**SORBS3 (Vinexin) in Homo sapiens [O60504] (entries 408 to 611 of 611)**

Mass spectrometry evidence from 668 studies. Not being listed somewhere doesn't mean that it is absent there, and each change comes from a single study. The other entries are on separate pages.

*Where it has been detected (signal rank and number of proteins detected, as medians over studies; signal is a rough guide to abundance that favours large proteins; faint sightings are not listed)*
- fibroblasts (Homo sapiens with Human betaherpesvirus 5) | rank 4800 of 6900 (1 study)
- MCF7 cells | rank 5300 of 8100 (4 studies, 4100 to 5800)
- KYSE-270 cells | rank 5400 of 8300 (1 study)
- leukemic stem/progenitor cells | rank 5300 of 7800 (1 study)
- MEL202 R625G-DEG cells | rank 5500 of 7900 (1 study)
- iPSC-derived dopaminergic neurons | rank 6000 of 8800 (1 study)

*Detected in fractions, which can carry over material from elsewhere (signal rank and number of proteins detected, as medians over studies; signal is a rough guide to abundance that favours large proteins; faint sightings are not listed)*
- cerebral cortex, microvessels | rank 160 of 6100 (1 study)
- aorta, whole extract | rank 300 of 2000 (1 study)
- brain microvessels, microvessels | rank 370 of 1600 (1 study)
- foreskin fibroblasts, nucleus | rank 800 of 4500 (1 study)
- engineered vascular tissue, ECM-enriched extract (guanidine) | rank 1300 of 7800 (1 study)
- angular gyrus, sarkosyl-insoluble fraction | rank 1800 of 7500 (1 study)
- foreskin fibroblasts, cytoplasm | rank 1700 of 5900 (1 study)
- engineered vascular tissue, soluble extract | rank 2000 of 8100 (1 study)

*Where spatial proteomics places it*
- cytosol | HEK293 cells, SGBS adipocytes, SGBS preadipocytes, A549 cells
- cytoplasm | MRC-5 cells, fibroblasts

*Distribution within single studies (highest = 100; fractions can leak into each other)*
- soft tissue cancer cell lines 100, kidney cancer cell lines 99, ovary cancer cell lines 85, bone cancer cell lines 77, down to skin cancer cell lines 38
- HCC1187 cells 100, BT-549 cells 86, HCC1569 cells 66, HCC1937 cells 55, down to SK-BR-3 cells 34
- foreskin fibroblasts 100, induced pluripotent stem cells 32, embryoid bodies 30
- foreskin fibroblasts 100, embryoid bodies 66, embryonic stem cells 50
- foreskin fibroblasts 100, embryoid bodies 74, embryonic stem cells 52
- RPMI-8402 cells 100, ALL-SIL cells 100, RCH-ACV cells 93, DND-41 cells 89, down to MN-60 cells 18
- foreskin fibroblasts 100, embryonic stem cells 23
- iPSC-derived endothelial cells 100, HUVEC 99, induced pluripotent stem cells 20
- CAL-33 cells 100, Jurkat cells 86, SK-N-AS cells 75, HEK293T cells 37
- stromal vascular fraction 100, white adipose tissue 86, adipocytes 26
- RPE1 cells 100, HCT116 cells 42, U2OS cells 42, HEK293T cells 12
- HepG2 cells 100, HLE cells 96, HLF cells 94, Huh7 cells 86, down to PLC/PRF/5 cells 13
- A431 cells 100, NCI-H2030 cells 100, BLM cells 83, LPS141 cells 73, down to SK-MEL-2 cells 8
- SW1990 cells 100, AsPC-1 cells 49, Panc 10.05 cells 22, MIA PaCa-2 cells 20, down to PANC-1 cells 3
- HepG2 cells 100, HLE cells 96, HLF cells 94, Huh7 cells 87, down to PLC/PRF/5 cells 13
- JHOC-5 cells 100, SK-OV-3 cells 92, IGROV1 cells 89, OVSAHO cells 81, down to ES-2 cells 36
- fractions of aorta: whole extract 100, anion exchange early peak 24, anion exchange late peak 22
- fractions of aorta: whole extract 100, heparin cation exchange peak 36, anion exchange late peak 11

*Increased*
- doxycycline-induced EWSR1-FLI1 knockdown vs untreated — human A673 Ewing sarcoma cells with doxycycline-inducible EWSR1-FLI1 shRNA — 1.7x (n=3)
- TGS1 knockdown vs control shRNA — human acute myeloid leukaemia cells — 1.6x (n=3)
- EBV infection (4 days) vs uninfected — primary B cells isolated from human peripheral blood and cultured — 2.1x (n=3)
- EBV infection (7 days) vs uninfected — primary B cells isolated from human peripheral blood and cultured — 2x (n=3)
- BT-549 triple-negative breast cancer cells vs non-tumorigenic MCF-10A cells — human BT-549 breast cancer cells vs human MCF-10A breast epithelial cells — 3.3x (n=9)
- SARS-CoV-2 infection (24 h) vs mock — human Calu-3 cells — 1.5x (n=3)
- hESC-macrophage engraftment vs no macrophages, day 3 — engineered cardiac microtissues from human embryonic stem cell-derived cardiomyocytes and fibroblasts — 1.5x (n=7)
- embryoid body differentiation vs undifferentiated stem cells — embryoid bodies differentiated from human HS980 embryonic stem cells vs human HS980 embryonic stem cells — 1.4x (n=3)
- Barrett's esophagus vs normal esophagus — esophageal biopsies from humans — 1.9x (n=5)
- non-peripartum cardiomyopathy vs healthy donors — left ventricular myocardium of adult women — 1.4x (n=4)
- induced hepatocytes vs iPSCs, both control — induced hepatocytes differentiated from human iPSCs in culture vs human induced pluripotent stem cells — 2.4x (n=5)
- iPSC-derived endothelial cells (day 21) vs undifferentiated iPSCs — human iPSC-derived endothelial cells vs human induced pluripotent stem cells — 5.2x (n=3)
- day 17 of differentiation vs day 0 — human induced pluripotent stem cells differentiated into keratinocytes in culture — 2.3x (n=5)
- day 4 of differentiation vs day 0 iPSCs — human Ff-I01 iPSCs differentiated into hepatocyte-like cells in 2D culture — 1.3x (n=2)
- day 11 of differentiation vs day 0 iPSCs — human Ff-I01 iPSCs differentiated into hepatocyte-like cells in 2D culture — 2x (n=3)
- day 13 of differentiation vs day 0 iPSCs — human Ff-I01 iPSCs differentiated into hepatocyte-like cells in 2D culture — 2.6x (n=3)
- day 17 of differentiation vs day 0 iPSCs — human Ff-I01 iPSCs differentiated into hepatocyte-like cells in 2D culture — 2.1x (n=2)
- day 21 of differentiation vs day 0 iPSCs — human Ff-I01 iPSCs differentiated into hepatocyte-like cells in 2D culture — 2.7x (n=3)
- apical-out suspension culture vs Matrigel culture, both in differentiation medium for 6 days — human jejunal enteroids derived from adult stem cells — 4.1x (n=4)
- chronic BRAF-inhibitor resistant vs parental, both DMSO-treated — human K029A melanoma cells — 1.3x (n=3)
- alcohol-related cirrhosis vs healthy liver — RIPA-soluble protein fraction of human liver tissue — 2.5x (n=11)
- co-culture with neural progenitor cells vs spheroids alone — human MCF-7 breast cancer cells FACS-sorted from 3D spheroids — 1.5x (n=4)
- long-term estrogen-deprived (LTED) vs parental, both serum-starved and unstimulated — human MCF7 breast cancer cells — 2x (n=3)
- long-term estrogen-deprived (LTED) cells in their own estrogen-free medium vs parental cells in normal medium — human MCF7 breast cancer cells — 3.6x (n=3)
- long-term estrogen deprivation vs parental regular medium — human MCF7 breast cancer cells — 4.3x (n=3)
- day 120 vs day 40 in hSYN1::dTomato+ neurons — hSYN1::dTomato-positive cells FACS-sorted from telencephalic organoids grown from human H9 dual reporter stem cells — 1.6x (n=3)
- EZH2 inhibitor vs DMSO — human OCI-Ly18 diffuse large B cell lymphoma cells — 2.3x (n=4)
- pancreatic ductal adenocarcinoma vs normal — formalin-fixed paraffin-embedded pancreas tissue from people — 1.9x (n=9)
- PC3 prostate cancer cells vs benign RWPE-1 cells, both in MEM — human PC3 prostate cancer cells vs human RWPE-1 benign prostate epithelial cells — 2.7x (n=3)
- olaparib plus abiraterone (24 h) vs untreated — patient-derived organoids from metastatic prostate cancer (line B110L) — 1.8x (n=2)
- heterozygous USP7 knockout vs wild type, differentiated — human SH-SY5Y neuroblastoma cells — 1.6x (n=3)
- FT671 vs DMSO, undifferentiated — human SH-SY5Y neuroblastoma cells — 1.7x (n=3)
- retinoic acid then retinoic acid plus TPA in 3% FBS for 6 days vs undifferentiated — human SH-SY5Y neuroblastoma cells — 1.9x (n=3)
- 10 µM ALGERNON (72 h) vs untreated — human U251 glioblastoma cells — 1.5x (n=3)
- 32 °C vs 37 °C in non-silencing control cells — human U-2 OS osteosarcoma cells — 1.6x (n=4)

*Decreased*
- adrenocortical tumour vs normal adrenal tissue — adrenal gland tissue from children — 2.9x (n=32)
- SARS-CoV-2 infection vs mock — primary human brain astrocytes cultured from healthy cortical tissue — 1.4x (n=3)
- HIV-1 and SARS-CoV-2 co-infection vs mock — primary human brain astrocytes cultured from healthy cortical tissue — 1.8x (n=3)
- triple-negative breast tumor vs matched adjacent non-tumor tissue — surgically resected breast tissue from patients with triple-negative breast cancer — 1.6x (n=9)
- development group (neonates and infants) vs children and adults — brain microvessels isolated from post-mortem human cortex — 1.7x (n=10)
- cortical organoids (IDMA medium) vs undifferentiated iPSCs — 10-week cortical organoids differentiated from human induced pluripotent stem cells vs human induced pluripotent stem cells (UCLiOO017-A-1 line) — 2.3x (n=3)
- cortical organoids (BrainPhys medium) vs undifferentiated iPSCs — 10-week cortical organoids differentiated from human induced pluripotent stem cells vs human induced pluripotent stem cells (UCLiOO017-A-1 line) — 2.7x (n=3)
- FBL knockdown vs scrambled control, 48 h — cultured human cells — 1.4x (n=3)
- FBL knockdown vs scrambled control, 96 h — cultured human cells — 1.3x (n=3)
- 14 days of differentiation (PBS) vs undifferentiated — human neural stem cells differentiated in culture for 14 days vs human neural stem cells in culture — 2.3x (n=3)
- rosiglitazone vs solvent control — adipocytes differentiated in culture from stromal vascular fraction cells of human subcutaneous adipose tissue — 1.9x (n=7)
- toxic epidermal necrolysis vs healthy skin — pan-cytokeratin-positive keratinocytes laser-microdissected from FFPE skin biopsies of people — 2.2x (n=5)
- 5 µM FRB56 vs untreated — patient-derived GNS166 glioma stem cells cultured as adherent neural stem cell cultures — 1.7x (n=4)
- YME1L siRNA vs control siRNA, in wild type — mitochondria isolated from human HEK293 cells — 1.7x (n=3)
- chronic heat stress 39 °C for 1 day vs 37 °C, wild type — human HEK293T cells — 1.5x (n=3)
- HNF4A DNA-binding domain deletion vs wild type, at day 9 — hepatic progenitor cells (day 9 of differentiation) derived from human embryonic stem cells — 2.2x (n=4)
- HCMV infection (48 h) vs mock, in wild-type cells — human HFF-1 foreskin fibroblasts — 1.5x (n=4)
- HCMV infection (72 h) vs mock, in wild-type cells — human HFF-1 foreskin fibroblasts — 2x (n=4)
- HCMV infection (72 h) vs mock, in ZAP knockout cells — human HFF-1 foreskin fibroblasts — 1.9x (n=4)
- narciclasine (24 h) vs DMSO — human HMC3 microglial cells — 1.6x (n=3)
- Torin2 (24 h) vs DMSO — human HMC3 microglial cells — 1.8x (n=3)
- Ngn2-induced neurons (18 days) vs hiPSCs — human hiPSC-derived Ngn2-induced neurons vs human hiPSCs — 2.3x (n=2)
- day 4 vs day 0 of neuronal differentiation — H9 human embryonic stem cells differentiating into induced neurons by NGN2 induction — 1.4x (n=2)
- day 6 vs day 0 of neuronal differentiation — H9 human embryonic stem cells differentiating into induced neurons by NGN2 induction — 1.4x (n=2)
- day 8 vs day 0 of neuronal differentiation — H9 human embryonic stem cells differentiating into induced neurons by NGN2 induction — 1.5x (n=2)
- day 10 vs day 0 of neuronal differentiation — H9 human embryonic stem cells differentiating into induced neurons by NGN2 induction — 2.1x (n=2)
- day 12 vs day 0 of neuronal differentiation — H9 human embryonic stem cells differentiating into induced neurons by NGN2 induction — 2.4x (n=2)
- day 14 of neuronal induction vs undifferentiated iPSCs — human iPSC-derived cells carrying doxycycline-inducible NGN2, cultured feeder-free — 5.4x (n=3)
- aneurysm tissue without thrombus vs control aorta — infrarenal abdominal aorta tissue from human adults — 4.2x (n=5)
- lesional vs non-lesional skin of psoriasis patients — laser-microdissected inner epidermis (excluding stratum corneum) of human skin biopsies — 1.6x (n=8)
- lesional psoriasis skin vs healthy control skin — laser-microdissected inner epidermis (excluding stratum corneum) of human skin biopsies — 1.5x (n=8)
- Crohn's disease vs healthy control — intestinal biopsies (ileum or colon) from newly diagnosed, treatment-naive patients and healthy controls — 1.7x (n=67)
- day 10 of neuronal differentiation vs undifferentiated iPSCs — human KOLF2.1J iPSCs differentiated into neurons in culture — quantified only in day 0 (n=5)
- day 14 of neuronal differentiation vs undifferentiated iPSCs — human KOLF2.1J iPSCs differentiated into neurons in culture — quantified only in day 0 (n=5)
- day 21 of neuronal differentiation vs undifferentiated iPSCs — human KOLF2.1J iPSCs differentiated into neurons in culture — quantified only in day 0 (n=5)
- day 28 of neuronal differentiation vs undifferentiated iPSCs — human KOLF2.1J iPSCs differentiated into neurons in culture — quantified only in day 0 (n=5)
- chromophobe renal cell carcinoma tumour vs adjacent healthy kidney tissue — adjacent non-tumour kidney tissue from patients with chromophobe renal cell carcinoma — quantified only in healthy kidney (n=10)
- differentiation day 3 (72 h) vs proliferating myoblasts (day -1) — immortalized human KM155C25 skeletal muscle satellite cells — 1.3x (n=3)
- differentiation day 4 (96 h) vs proliferating myoblasts (day -1) — immortalized human KM155C25 skeletal muscle satellite cells — 1.4x (n=3)
- hepatocellular carcinoma tumor vs matched adjacent non-tumor tissue — liver tissue of hepatocellular carcinoma patients — 1.8x (n=8)
- LNCaP prostate cancer cells vs benign RWPE-1 cells, both in MEM — human LNCaP prostate cancer cells vs human RWPE-1 benign prostate epithelial cells — 1.7x (n=3)
- lung tumor vs normal tumor-adjacent tissue — lung tissue of non-small cell lung cancer patients — 2.6x (n=25)
- radioresistant vs parental (radiosensitive) — human MDA-MB-231 triple-negative breast cancer cells — 2.1x (n=3)
- day 59 duct-like organoids vs day 13 pancreatic progenitors — pancreatic cells differentiated in vitro from human embryonic stem cell line HUES8 — 1.7x (n=3)
- palbociclib alone (enlarged) vs palbociclib plus Torin1 for 6 days — human RPE1 cells arrested in G1 with palbociclib — 1.5x (n=3)
- enlarged cells vs contact-inhibited cells, both in palbociclib for 6 days — human RPE1 cells arrested in G1 with palbociclib — 1.4x (n=3)
- 10 µM TBBPS vs DMSO (4 days) — in vitro differentiated human SGBS adipocytes — 1.6x (n=4)
- rosiglitazone vs DMSO (8 days) — in vitro differentiated human SGBS adipocytes — 1.5x (n=3)
- 10 µM TBBPS vs DMSO (8 days) — in vitro differentiated human SGBS adipocytes — 1.9x (n=4)
- 10 µM TCBPS vs DMSO (8 days) — in vitro differentiated human SGBS adipocytes — 1.8x (n=4)
- 7 days after wounding vs 1 day after wounding — full-thickness skin biopsies from leg wounds of healthy older adults — 1.5x (n=14)
- MZ1-resistant vs parental — human SUM159 breast cancer cells — 1.6x (n=4)
- temozolomide for 10 days vs untreated — human U251 glioblastoma cells under continuous temozolomide treatment — 1.6x (n=5)
- H2O2 (20 min) vs untreated — chromatin fraction of human U2OS cells — 1.5x (n=4)
- TBXT-inhibiting DARPin D4 vs control DARPin E3_5, both with non-targeting sgRNA — human UM-Chor1 chordoma cells expressing Cas9 — 2.3x (n=3)
- TBXT-inhibiting DARPin D4 vs control DARPin E3_5, both with IGFBP3 knockout — human UM-Chor1 chordoma cells expressing Cas9 — 2x (n=3)
- reconditioning with whole blood vs decellularized — tissue-engineered human veins — 1.7x (n=15)
- 100 mM ethanol for 48 h vs untreated — human VL-17A cells (HepG2 derivative overexpressing alcohol dehydrogenase and CYP2E1) — 1.8x (n=5)

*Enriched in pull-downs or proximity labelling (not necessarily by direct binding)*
- HBc-HA pull-down vs empty vector control pull-down — anti-HA pull-downs from human HepG2-NTCP cells transfected with empty vector or HA-tagged hepatitis B virus core protein — 26x (n=3)
- CXXC1 pull-down vs IgG control — anti-IgG, anti-CXXC1 and anti-SETD1 immunoprecipitations from human multiple myeloma cells — quantified only in CXXC1 IP (n=4)

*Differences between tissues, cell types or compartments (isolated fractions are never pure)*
- embryonal carcinoma cells vs foreskin fibroblasts — Homo sapiens — quantified only in Fibroblasts (n=3)
- primary adipocytes vs stromal vascular fraction — Homo sapiens — 3.6x lower (n=7)
- anion exchange late peak vs protein extract — guanidine-HCl extracts of thoracic aortic aneurysm tissue from patients — 4.4x lower (n=3)
- anion exchange early peak vs protein extract — guanidine-HCl extracts of thoracic aortic aneurysm tissue from patients — 4.1x lower (n=3)
- heparin cation exchange peak vs protein extract — guanidine-HCl extracts of thoracic aortic aneurysm tissue from patients — 2.8x lower (n=4)
- CAF secretome vs colorectal cancer cell secretome — Homo sapiens culture medium — 1.6x higher (n=9)
- cancer-associated fibroblasts vs cancer cell lines — Homo sapiens — 4.1x higher (n=3)
- nucleus vs cytosol, resting cells — Homo sapiens CD4+ T cells — 3x lower (n=3)
- membrane/organelle fraction vs cytosol, resting cells — Homo sapiens CD4+ T cells — 2.5x lower (n=3)
- isolated cerebral vessels vs bulk cortical tissue — cortical brain tissue of healthy adult humans — 27x higher (n=4)
- embryonic stem cells vs foreskin fibroblasts — Homo sapiens — 4.4x lower (n=3)
- fibroblastic foci vs IPF alveoli — laser-capture microdissected formalin-fixed lung tissue from humans — 3.5x higher (n=12)
- fibroblasts vs iPSCs — Homo sapiens — 3.2x higher (n=3)
- foreskin fibroblasts vs H9 embryonic stem cells — Homo sapiens — 2x higher (n=3)
- foreskin fibroblasts vs HS980 embryonic stem cells — Homo sapiens — 1.9x higher (n=3)
- nuclear vs cytoplasmic fraction, mock-infected — Homo sapiens foreskin fibroblasts — 3.1x higher (n=3)
- HepG2 cells vs PH5CH hepatocytes — Homo sapiens — 1.7x higher (n=3)
- HLE cells vs PH5CH hepatocytes — Homo sapiens — 1.7x higher (n=3)
- HUVECs vs iPSCs — Homo sapiens — 4.7x higher (n=3)
- stroma vs tumor epithelium — Homo sapiens — 3.9x higher (n=15)
- subacromial bursa vs supraspinatus tendon — Homo sapiens — 1.5x higher (n=7)
- extracellular vesicles vs whole cell lysate — Homo sapiens trophectoderm stem cells — 1.6x higher (n=6)

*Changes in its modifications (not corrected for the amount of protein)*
- K486 acetylation (O60504): HDAC3 knockout with catalytically inactive HDAC3 vs wild type — human HAP1 cells — 1.7x lower (n=3)
- S13 phosphorylation (O60504): 10% serum (10 min) vs untreated — human BT-474 cells — 3.5x lower (n=4)
- S13 phosphorylation (O60504): 10% serum (10 min) vs untreated — human ML-1 cells — 2x lower (n=4)
- S348 phosphorylation (O60504): 10% serum (10 min) vs untreated — human HaCaT cells — 8.8x lower (n=4)
- S348 phosphorylation (O60504): Salmonella infection (30 min) vs uninfected — human HCT116 cells — 1.7x lower (n=3)
- S348 phosphorylation (O60504): Salmonella infection for 2 h vs 30 min — human HCT116 cells — 1.5x higher (n=3)
- S348 phosphorylation (O60504): 10% serum (10 min) vs untreated — human ML-1 cells — 1.7x lower (n=4)
- S348 phosphorylation (O60504): 10 µM ALGERNON (72 h) vs untreated — human U251 glioblastoma cells — 1.5x higher (n=4)
- S373 phosphorylation (O60504): MRTX1257 (24 h) vs DMSO — human MIA PaCa-2 pancreatic cancer cells — 1.4x lower (n=4)
- S373 phosphorylation (O60504): vvDD-IL2 vaccinia virus infection vs mock — human PANC-1 pancreatic carcinoma cells — 2x lower (n=4)
- S373 phosphorylation (O60504): 8 days vs 0 min of differentiation — human pluripotent stem cells differentiating into cerebral organoids — 1.7x higher (n=4)
- S395 phosphorylation (O60504): Salmonella infection (30 min) vs uninfected — human HCT116 cells — 3.1x lower (n=3)
- S395 phosphorylation (O60504): Salmonella infection (2 h) vs uninfected — human HCT116 cells — 2.7x lower (n=3)
- S395 phosphorylation (O60504): long-term estrogen-deprived (LTED) cells in their own estrogen-free medium vs parental cells in normal medium — human MCF7 breast cancer cells — 7x higher (n=3)
- S395 phosphorylation (O60504): MRTX1257 (24 h) vs DMSO — human MIA PaCa-2 pancreatic cancer cells — 1.7x lower (n=4)
- S395 phosphorylation (O60504): cisplatin for 24 h vs untreated, V5-CT45 cells — human OVCAR5 ovarian cancer cells — 1.6x lower (n=4)
- S395 phosphorylation (O60504): USP7 inhibitor (2 h) vs untreated — human retinal pigment epithelial cells — 1.9x higher (n=3)
- S395 phosphorylation (O60504): USP7 inhibitor (4 h) vs untreated — human retinal pigment epithelial cells — 1.6x higher (n=2)
- S395 phosphorylation (O60504): okadaic acid vs untreated — human retinal pigment epithelial cells — 2x higher (n=3)
- S395 phosphorylation (O60504): kinase-dead DYRK1A(K188R)-SFB vs wild-type DYRK1A-SFB overexpression — human RPE-1 retinal pigment epithelial cells — 2x higher (n=4)
- S395 phosphorylation (O60504): LB-100 (4 µM, 12 h) vs untreated — human SW-480 colorectal adenocarcinoma cells — 2.9x higher (n=4)
- S530 phosphorylation (O60504): Salmonella infection (30 min) vs uninfected — human HCT116 cells — 1.7x lower (n=3)
- S530 phosphorylation (O60504): 14H SGK inhibitor vs DMSO, both with IGF1 — human HEK293 cells — 2.6x lower (n=3)
- S530 phosphorylation (O60504): long-term estrogen-deprived (LTED) cells in their own estrogen-free medium vs parental cells in normal medium — human MCF7 breast cancer cells — 5.6x higher (n=3)
- S530 phosphorylation (O60504): DYRK1A(WT)-SFB overexpression vs parental — human RPE-1 retinal pigment epithelial cells — 1.5x lower (n=4)
- S530 phosphorylation (O60504): 2 µM rosiglitazone vs solvent control — differentiated human SGBS adipocytes at day 12 — 1.6x lower (n=4)
- S544 phosphorylation (O60504): 14H SGK inhibitor vs DMSO, both with IGF1 — human HEK293 cells — 1.7x lower (n=3)
- S544 phosphorylation (O60504): activation for 6 h vs unstimulated — human Jurkat T cells — 2.1x higher (n=3)
- S544 phosphorylation (O60504): long-term oestrogen deprivation (LTED) vs estradiol-supplemented wild type — human MCF7 breast cancer cells — 2.6x higher (n=3)
- S544 phosphorylation (O60504): cisplatin for 24 h vs untreated, V5 control cells — human OVCAR5 ovarian cancer cells — 3x lower (n=4)
- S544 phosphorylation (O60504): okadaic acid vs untreated — human retinal pigment epithelial cells — 1.7x higher (n=3)
- S545 phosphorylation (O60504): 10% serum (10 min) vs untreated — human HaCaT cells — 1.6x lower (n=4)
- S545 phosphorylation (O60504): 14H SGK inhibitor vs DMSO, both with IGF1 — human HEK293 cells — 1.7x lower (n=3)
- S545 phosphorylation (O60504): long-term estrogen-deprived (LTED) vs parental, both serum-starved and unstimulated — human MCF7 breast cancer cells — 2.6x higher (n=3)
- S545 phosphorylation (O60504): cisplatin for 24 h vs untreated, V5 control cells — human OVCAR5 ovarian cancer cells — 2.8x higher (n=4)
- S545 phosphorylation (O60504): cisplatin for 24 h vs untreated, V5-CT45 cells — human OVCAR5 ovarian cancer cells — 1.6x lower (n=4)
- S545 phosphorylation (O60504): okadaic acid vs untreated — human retinal pigment epithelial cells — 1.5x higher (n=3)
- S545 phosphorylation (O60504): additional 10% serum (10 min) vs untreated — human SU-DHL-4 cells — 3.8x lower (n=4)
- S606 phosphorylation (O60504): 10% serum (10 min) vs untreated — human BT-474 cells — 2.8x higher (n=4)
- S606 phosphorylation (O60504): 10% serum (10 min) vs untreated — human cardiac myocytes (HCM) in culture — 3x higher (n=4)
- S606 phosphorylation (O60504): 10% serum (10 min) vs untreated — human DLD-1 cells — 3.3x higher (n=4)
- S606 phosphorylation (O60504): 10% serum (10 min) vs untreated — human HaCaT cells — 1.8x higher (n=4)
- S606 phosphorylation (O60504): 10% serum (10 min) vs untreated — human HepG2 cells — 1.7x higher (n=4)
- S606 phosphorylation (O60504): EGF 5 nM (10 min) vs unstimulated in LTED cells — human MCF7 breast cancer cells — 8.1x higher (n=3)
- S606 phosphorylation (O60504): 10% serum (10 min) vs untreated — human MIA PaCa-2 cells — 1.7x higher (n=4)
- S606 phosphorylation (O60504): 10% serum (10 min) vs untreated — human ML-1 cells — 2.5x higher (n=4)
- S606 phosphorylation (O60504): LB-100 (4 µM, 12 h) vs untreated — human SW-480 colorectal adenocarcinoma cells — 3x higher (n=4)
- T106 phosphorylation (O60504): M2a (M-CSF, then IL-4 and IL-13) vs M1 (GM-CSF, then LPS and IFN-γ) — primary human monocyte-derived macrophages differentiated in vitro from blood CD14+ monocytes — 5.2x higher (n=4)
- T45 phosphorylation (O60504): 10% serum (10 min) vs untreated — human cardiac myocytes (HCM) in culture — 2.8x lower (n=4)
- T529 phosphorylation (O60504): Salmonella infection (30 min) vs uninfected — human HCT116 cells — 1.9x lower (n=3)
- T585 phosphorylation (O60504): 10% serum (10 min) vs untreated — human cardiac myocytes (HCM) in culture — 2.5x higher (n=4)
- T585 phosphorylation (O60504): 10 µM ALGERNON (72 h) vs untreated — human U251 glioblastoma cells — 2.5x higher (n=4)
- Y78 phosphorylation (O60504): 10% serum (10 min) vs untreated — human cardiac myocytes (HCM) in culture — 2.8x lower (n=4)